CETN2, EF-hand domain-containing protein in Felis catus

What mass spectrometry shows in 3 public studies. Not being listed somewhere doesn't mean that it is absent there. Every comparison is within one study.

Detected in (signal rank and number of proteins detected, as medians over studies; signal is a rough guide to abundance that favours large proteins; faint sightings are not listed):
brain; no. 780 of 1300 (1 study)
oocytes; no. 1400 of 3200 (1 study)
renal medulla; no. 1600 of 2400 (1 study)